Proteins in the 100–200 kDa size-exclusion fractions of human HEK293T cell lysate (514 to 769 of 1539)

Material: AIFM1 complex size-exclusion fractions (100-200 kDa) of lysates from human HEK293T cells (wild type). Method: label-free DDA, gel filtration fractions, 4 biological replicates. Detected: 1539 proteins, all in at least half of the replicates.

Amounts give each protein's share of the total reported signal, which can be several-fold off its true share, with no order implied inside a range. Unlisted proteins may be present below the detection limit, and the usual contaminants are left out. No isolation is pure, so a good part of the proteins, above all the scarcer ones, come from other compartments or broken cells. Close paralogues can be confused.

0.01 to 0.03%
symbol	protein_name	known_location
AASS	Alpha-aminoadipic semialdehyde synthase, mitochondrial	mitochondrion
ABCB7	Iron-sulfur clusters transporter ABCB7, mitochondrial	mitochondrion
ABI1	Abl interactor 1	cytoplasm and nucleus
ACAD9	Complex I assembly factor ACAD9, mitochondrial	mitochondrion
ADRM1	Proteasomal ubiquitin receptor ADRM1	cytoplasm and nucleus
AK2	Adenylate kinase 2, mitochondrial	mitochondrion
ALCAM	CD166 antigen	cell membrane and cell projection
ALDH18A1	Delta-1-pyrroline-5-carboxylate synthase	mitochondrion
AMFR	E3 ubiquitin-protein ligase AMFR	endoplasmic reticulum
ANK3	Ankyrin-3	cytoplasm and cytoskeleton
ANLN	Anillin	nucleus and cytoplasm
AP2A1	AP-2 complex subunit alpha-1	cell membrane and membrane
AP2M1	AP-2 complex subunit mu	cell membrane and membrane
ARFGAP1	ADP-ribosylation factor GTPase-activating protein 1	cytoplasm and Golgi
ARHGAP17	Rho GTPase-activating protein 17	membrane and cytoplasm
ARHGEF1	Rho guanine nucleotide exchange factor 1	cytoplasm and membrane
ARPC4	Actin-related protein 2/3 complex subunit 4	cytoplasm and cytoskeleton
ARPC5L	Actin-related protein 2/3 complex subunit 5-like protein	cytoplasm and cytoskeleton
ASPSCR1	Tether containing UBX domain for GLUT4	endomembrane system and endoplasmic reticulum
ATL2	Atlastin-2	endoplasmic reticulum
ATP5F1C	ATP synthase F(1) complex subunit gamma, mitochondrial	mitochondrion
ATP5PB	ATP synthase peripheral stalk subunit b, mitochondrial	mitochondrion
ATP5PF	ATP synthase peripheral stalk subunit F6, mitochondrial	mitochondrion
B2M	Beta-2-microglobulin	secreted and cell surface
B4GAT1	Beta-1,4-glucuronyltransferase 1	Golgi
BAG3	BAG family molecular chaperone regulator 3	nucleus and cytoplasm
BPNT2	Golgi-resident adenosine 3',5'-bisphosphate 3'-phosphatase	Golgi
CAD	Multifunctional protein CAD	cytoplasm and nucleus
CADM1	Cell adhesion molecule 1	cell membrane and synapse
CALU	Calumenin	endoplasmic reticulum and Golgi
CAP2	Adenylyl cyclase-associated protein 2	cell membrane
CAPZA1	F-actin-capping protein subunit alpha-1	cytoplasm and cytoskeleton
CCDC12	Coiled-coil domain-containing protein 12	
CCDC124	Coiled-coil domain-containing protein 124	cytoplasm and cytoskeleton
CCDC22	Coiled-coil domain-containing protein 22	endosome and cytoplasm
CCDC51	Mitochondrial potassium channel	mitochondrion
CDC37	Hsp90 co-chaperone Cdc37	cytoplasm
CEP170	Centrosomal protein of 170 kDa	cytoplasm and cytoskeleton
CHCHD2/CHCHD2P9	Coiled-coil-helix-coiled-coil-helix domain-containing protein 2	nucleus and mitochondrion
CHCHD4	Mitochondrial intermembrane space import and assembly protein 40	mitochondrion
CHD1	Chromodomain-helicase-DNA-binding protein 1	nucleus and cytoplasm
CLNS1A	Methylosome subunit pICln	cytoplasm and cytosol
COL6A1	Collagen alpha-1(VI) chain	secreted and extracellular space
COPB2	Coatomer subunit beta'	cytoplasm and cytosol
COPS3	COP9 signalosome complex subunit 3	cytoplasm and nucleus
COPS6	COP9 signalosome complex subunit 6	nucleus and cytoplasm
COPS7B	COP9 signalosome complex subunit 7b	cytoplasm and nucleus
COPS8	COP9 signalosome complex subunit 8	cytoplasm and nucleus
COX6C	Cytochrome c oxidase subunit 6C	mitochondrion
CPD	Carboxypeptidase D	cell membrane
CRTAP	Cartilage-associated protein	secreted and extracellular space
CSNK2A2	Casein kinase II subunit alpha'	nucleus and cytoplasm
CUL2	Cullin-2	nucleus
CWC27	Spliceosome-associated protein CWC27 homolog	nucleus
CYFIP1/CYFIP2	Cytoplasmic FMR1-interacting protein 1	cytoplasm and perinuclear region
DBN1	Drebrin	cytoplasm and cell projection
DCTN2	Dynactin subunit 2	cytoplasm and cytoskeleton
DDI2	Protein DDI1 homolog 2	cytoplasm and cytosol
DDX5	Probable ATP-dependent RNA helicase DDX5	nucleus and nucleolus
DHX38	Pre-mRNA-splicing factor ATP-dependent RNA helicase PRP16	nucleus
DNPEP	Aspartyl aminopeptidase	cytoplasm
DPYSL4	Dihydropyrimidinase-related protein 4	cytoplasm
EIF2B3	Translation initiation factor eIF2B subunit gamma	cytoplasm and cytosol
EIF3A	Eukaryotic translation initiation factor 3 subunit A	cytoplasm
EIF3B	Eukaryotic translation initiation factor 3 subunit B	cytoplasm and stress granule
ELOB	Elongin-B	nucleus
ELP1	Elongator complex protein 1	cytoplasm and nucleus
EMC7	Endoplasmic reticulum membrane protein complex subunit 7	endoplasmic reticulum
ESYT2	Extended synaptotagmin-2	cell membrane and endoplasmic reticulum
FAF1	FAS-associated factor 1	nucleus
FAM98B	Protein FAM98B	nucleus and cytoplasm
FLNB	Filamin-B	cytoplasm and cell cortex
FOXK1	Forkhead box protein K1	nucleus and cytoplasm
FTH1	Ferritin heavy chain	cytoplasm and lysosome
GMPPA	Mannose-1-phosphate guanylyltransferase regulatory subunit alpha	cytoplasm
GPKOW	G-patch domain and KOW motifs-containing protein	nucleus
H2BC14/H2BC15/H2BC9/…	Histone H2B type 1-M	nucleus and chromosome
HAX1	HCLS1-associated protein X-1	mitochondrion and endoplasmic reticulum
HCFC1	Host cell factor 1	cytoplasm and nucleus
HDAC2	Histone deacetylase 2	nucleus and cytoplasm
HEXIM1	Protein HEXIM1	nucleus and cytoplasm
HIRIP3	HIRA-interacting protein 3	nucleus
HLA-B	HLA class I histocompatibility antigen, B alpha chain	cell membrane and endoplasmic reticulum
HLA-C	HLA class I histocompatibility antigen, C alpha chain	cell membrane and endoplasmic reticulum
HNRNPA1	Heterogeneous nuclear ribonucleoprotein A1	nucleus and cytoplasm
HNRNPA2B1	Heterogeneous nuclear ribonucleoproteins A2/B1	nucleus and nucleoplasm
HNRNPD	Heterogeneous nuclear ribonucleoprotein D0	nucleus and cytoplasm
HNRNPU	Heterogeneous nuclear ribonucleoprotein U	nucleus and chromosome
HSPA14	Heat shock 70 kDa protein 14	cytoplasm and cytosol
HSPA6/HSPA7	Heat shock 70 kDa protein 6	
IDE	Insulin-degrading enzyme	cytoplasm and cytosol
INTS13	Integrator complex subunit 13	nucleus and cytoplasm
IPO7	Importin-7	cytoplasm and nucleus
ITGB1	Integrin beta-1	cell membrane and cell projection
KCTD5	BTB/POZ domain-containing protein KCTD5	cytoplasm and cytosol
KDM5C	Lysine-specific demethylase 5C	nucleus
KIF2C	Kinesin-like protein KIF2C	cytoplasm and cytoskeleton
KPNA3	Importin subunit alpha-4	cytoplasm and nucleus
LEMD3	Inner nuclear membrane protein Man1	nucleus
LIMS1	LIM and senescent cell antigen-like-containing domain protein 1	cell junction and focal adhesion
LLGL1	Lethal(2) giant larvae protein homolog 1	early endosome membrane and Golgi
LMAN1	Protein ERGIC-53	endoplasmic reticulum and Golgi
LSM12	Protein LSM12	cytoplasm
MAN2B1	Lysosomal alpha-mannosidase	lysosome
MAP3K7	Mitogen-activated protein kinase kinase kinase 7	cytoplasm and cell membrane
MAP4	Microtubule-associated protein 4	cytoplasm and cytoskeleton
MAP4K4	Mitogen-activated protein kinase kinase kinase kinase 4	cytoplasm
MARS1	Methionine--tRNA ligase, cytoplasmic	cytoplasm and cytosol
MAVS	Mitochondrial antiviral-signaling protein	mitochondrion and peroxisome
MCCC2	Methylcrotonoyl-CoA carboxylase beta chain, mitochondrial	mitochondrion
METTL14	N(6)-adenosine-methyltransferase non-catalytic subunit METTL14	nucleus
METTL3	N(6)-adenosine-methyltransferase catalytic subunit METTL3	nucleus and cytoplasm
MLF2	Myeloid leukemia factor 2	cytoplasm and nucleus
MMGT1	ER membrane protein complex subunit 5	endoplasmic reticulum and Golgi
MTCH2	Mitochondrial carrier homolog 2	mitochondrion
MTR	Methionine synthase	cytoplasm
MYL6	Myosin light polypeptide 6	
NCDN	Neurochondrin	cytoplasm and cytosol
NDC1	Nucleoporin NDC1	nucleus and nuclear pore complex
NDUFA5	NADH dehydrogenase [ubiquinone] 1 alpha subcomplex subunit 5	mitochondrion
NDUFAF3	NADH dehydrogenase [ubiquinone] 1 alpha subcomplex assembly factor 3	nucleus and mitochondrion
NDUFB10	NADH dehydrogenase [ubiquinone] 1 beta subcomplex subunit 10	mitochondrion
NDUFS3	NADH dehydrogenase [ubiquinone] iron-sulfur protein 3, mitochondrial	mitochondrion
NEK9	Serine/threonine-protein kinase Nek9	cytoplasm and nucleus
NELFA	Negative elongation factor A	nucleus
NELFB	Negative elongation factor B	nucleus
NFYC	Nuclear transcription factor Y subunit gamma	nucleus
NIF3L1	NIF3-like protein 1	cytoplasm and nucleus
NME2	Nucleoside diphosphate kinase B	cytoplasm and cell projection
NPEPPS	Puromycin-sensitive aminopeptidase	cytoplasm and cytosol
NPM3	Nucleoplasmin-3	nucleus and nucleolus
NPTN	Neuroplastin	cell membrane and postsynaptic density
NUP35	Nucleoporin NUP35	nucleus and nuclear pore complex
NUP98	Nuclear pore complex protein Nup98-Nup96	nucleus and nuclear pore complex
OCIAD1	OCIA domain-containing protein 1	endosome
ODR4	Protein odr-4 homolog	membrane
ORC3	Origin recognition complex subunit 3	nucleus and chromosome
P4HA2	Prolyl 4-hydroxylase subunit alpha-2	endoplasmic reticulum
PANK4	4'-phosphopantetheine phosphatase	cytoplasm
PAWR	PRKC apoptosis WT1 regulator protein	cytoplasm and nucleus
PDXDC1	Pyridoxal-dependent decarboxylase domain-containing protein 1	
PEX11B	Peroxisomal membrane protein 11B	peroxisome
PGAM5	Serine/threonine-protein phosphatase PGAM5, mitochondrial	mitochondrion
PKN2	Serine/threonine-protein kinase N2	cytoplasm and nucleus
PLCB3	1-phosphatidylinositol 4,5-bisphosphate phosphodiesterase beta-3	cytoplasm and membrane
PLIN3	Perilipin-3	lipid droplet and endosome membrane
PML	Protein PML	nucleus and nucleoplasm
PNISR	Arginine/serine-rich protein PNISR	nucleus
POLA1	DNA polymerase alpha catalytic subunit	nucleus and cytoplasm
POLD3	DNA polymerase delta subunit 3	cytoplasm and nucleus
POLE3	DNA polymerase epsilon subunit 3	nucleus
PPIL4	Peptidyl-prolyl cis-trans isomerase-like 4	nucleus
PPP1CA	Serine/threonine-protein phosphatase PP1-alpha catalytic subunit	cytoplasm and nucleus
PPP1R12A	Protein phosphatase 1 regulatory subunit 12A	cytoplasm and cytoskeleton
PPP2R1B	Serine/threonine-protein phosphatase 2A 65 kDa regulatory subunit A beta isoform	
PPP2R2A	Serine/threonine-protein phosphatase 2A 55 kDa regulatory subunit B alpha isoform	
PRMT3	Protein arginine N-methyltransferase 3	cytoplasm and cytosol
PSMB3	Proteasome subunit beta type-3	cytoplasm and nucleus
PSMB7	Proteasome subunit beta type-7	cytoplasm and nucleus
PSMC6	26S proteasome regulatory subunit 10B	cytoplasm and nucleus
PSMD13	26S proteasome non-ATPase regulatory subunit 13	
PSMD14	26S proteasome non-ATPase regulatory subunit 14	
PSMD6	26S proteasome non-ATPase regulatory subunit 6	
PTBP1	Polypyrimidine tract-binding protein 1	nucleus
PTK7	Inactive tyrosine-protein kinase 7	membrane and cell junction
PVR	Poliovirus receptor	cell membrane and secreted
QRICH1	Transcriptional regulator QRICH1	nucleus and cytoplasm
RAB3GAP2	Rab3 GTPase-activating protein non-catalytic subunit	cytoplasm and endoplasmic reticulum
RBBP4	Histone-binding protein RBBP4	nucleus and chromosome
RBM10	RNA-binding protein 10	nucleus
RBM25	RNA-binding protein 25	nucleus and cytoplasm
RCN2	Reticulocalbin-2	endoplasmic reticulum
RFC4	Replication factor C subunit 4	nucleus
RHOT2	Mitochondrial Rho GTPase 2	mitochondrion
RIPOR1	Rho family-interacting cell polarization regulator 1	cytoplasm and Golgi
RNF20	E3 ubiquitin-protein ligase BRE1A	nucleus
RNF214	RING finger protein 214	
RPAP3	RNA polymerase II-associated protein 3	
RPL11	Large ribosomal subunit protein uL5	nucleus and nucleolus
RPL36A	Large ribosomal subunit protein eL42	cytoplasm
RPL38	Large ribosomal subunit protein eL38	cytoplasm
RPS14	Small ribosomal subunit protein uS11	cytoplasm and nucleus
RPS19	Small ribosomal subunit protein eS19	cytoplasm and nucleus
RPS20	Small ribosomal subunit protein uS10	cytoplasm
RPS23	Small ribosomal subunit protein uS12	cytoplasm and cytosol
RPS28	Small ribosomal subunit protein eS28	cytoplasm and cytosol
RPS7	Small ribosomal subunit protein eS7	cytoplasm and cytoskeleton
SDHB	Succinate dehydrogenase [ubiquinone] iron-sulfur subunit, mitochondrial	mitochondrion
SEC23B	Protein transport protein Sec23B	cytoplasmic vesicle and copii-coated vesicle membrane
SEC24C	Protein transport protein Sec24C	cytoplasmic vesicle and copii-coated vesicle membrane
SEPTIN9	Septin-9	cytoplasm and cytoskeleton
SF3A3	Splicing factor 3A subunit 3	nucleus
SH3GL1	Endophilin-A2	cytoplasm and early endosome membrane
SH3PXD2B	SH3 and PX domain-containing protein 2B	cytoplasm and cell projection
SHTN1	Shootin-1	perikaryon and cell projection
SIRT1	NAD-dependent protein deacetylase sirtuin-1	nucleus and pml body
SLC12A2	Solute carrier family 12 member 2	basolateral cell membrane
SLC25A13	Electrogenic aspartate/glutamate antiporter SLC25A13, mitochondrial	mitochondrion
SLC38A1	Sodium-coupled neutral amino acid symporter 1	cell membrane
SMU1	WD40 repeat-containing protein SMU1	cytoplasm and nucleus
SNAP29	Synaptosomal-associated protein 29	cytoplasm and Golgi
SNRPA1	U2 small nuclear ribonucleoprotein A'	nucleus
SNRPC	U1 small nuclear ribonucleoprotein C	nucleus
SNRPD3	Small nuclear ribonucleoprotein Sm D3	cytoplasm and cytosol
SNX9	Sorting nexin-9	cytoplasmic vesicle membrane and cell membrane
SPCS2	Signal peptidase complex subunit 2	endoplasmic reticulum
SRPRA	Signal recognition particle receptor subunit alpha	endoplasmic reticulum
SRPRB	Signal recognition particle receptor subunit beta	endoplasmic reticulum
SRRM1	Serine/arginine repetitive matrix protein 1	nucleus
SRRM2	Serine/arginine repetitive matrix protein 2	nucleus
SRSF1	Serine/arginine-rich splicing factor 1	cytoplasm and nucleus
SSR2	Translocon-associated protein subunit beta	endoplasmic reticulum
SSR4	Translocon-associated protein subunit delta	endoplasmic reticulum
STAM	Signal transducing adapter molecule 1	cytoplasm and early endosome membrane
STAT1	Signal transducer and activator of transcription 1-alpha/beta	cytoplasm and nucleus
STT3A	Dolichyl-diphosphooligosaccharide--protein glycosyltransferase subunit STT3A	endoplasmic reticulum
STX4	Syntaxin-4	cell membrane and cell projection
STX5	Syntaxin-5	endoplasmic reticulum and Golgi
SUPT4H1	Transcription elongation factor SPT4	nucleus
TAB1	TGF-beta-activated kinase 1 and MAP3K7-binding protein 1	cytoplasm and cytosol
TBC1D10B	TBC1 domain family member 10B	cytoplasm and cell membrane
TBC1D9B	TBC1 domain family member 9B	membrane
TCOF1	Treacle protein	nucleus and nucleolus
TEX264	Testis-expressed protein 264	endoplasmic reticulum and cytoplasmic vesicle
TIMELESS	Protein timeless homolog	nucleus and chromosome
TIPIN	TIMELESS-interacting protein	cytoplasm and nucleus
TKFC	Triokinase/FMN cyclase	
TMED4	Transmembrane emp24 domain-containing protein 4	endoplasmic reticulum
TMEM43	Transmembrane protein 43	endoplasmic reticulum and nucleus
TMEM9	Proton-transporting V-type ATPase complex assembly regulator TMEM9	lysosome and late endosome membrane
TNIK	TRAF2 and NCK-interacting protein kinase	nucleus and cytoplasm
TOR1AIP2	Torsin-1A-interacting protein 2	endoplasmic reticulum and nucleus
TP53	Cellular tumor antigen p53	cytoplasm and nucleus
TPP1	Tripeptidyl-peptidase 1	lysosome and melanosome
TRAF6	TNF receptor-associated factor 6	cytoplasm and cell cortex
TRIM65	E3 ubiquitin-protein ligase TRIM65	cytoplasm
TUBB6	Tubulin beta-6 chain	cytoplasm and cytoskeleton
TXLNG	Gamma-taxilin	nucleus and cytoplasm
UBE4B	Ubiquitin conjugation factor E4 B	cytoplasm and nucleus
UNC45A	Protein unc-45 homolog A	cytoplasm and perinuclear region
UQCRB	Cytochrome b-c1 complex subunit 7	mitochondrion
USO1	General vesicular transport factor p115	cytoplasm and cytosol
USP15	Ubiquitin carboxyl-terminal hydrolase 15	cytoplasm and nucleus
USP19	Ubiquitin carboxyl-terminal hydrolase 19	endoplasmic reticulum
USP47	Ubiquitin carboxyl-terminal hydrolase 47	cytoplasm
VARS1	Valine--tRNA ligase	
VAT1	Synaptic vesicle membrane protein VAT-1 homolog	cytoplasm and mitochondrion
VPS28	Vacuolar protein sorting-associated protein 28 homolog	cell membrane and late endosome membrane
VPS37C	Vacuolar protein sorting-associated protein 37C	late endosome membrane
VPS45	Vacuolar protein sorting-associated protein 45	Golgi and endosome membrane
WAPL	Wings apart-like protein homolog	nucleus and chromosome
WDR48	WD repeat-containing protein 48	nucleus and cytoplasm
WDR77	Methylosome protein WDR77	nucleus and cytoplasm
XRN2	5'-3' exoribonuclease 2	nucleus and nucleolus
YWHAE	14-3-3 protein epsilon	nucleus and cytoplasm
ZNF143	Zinc finger protein 143	nucleus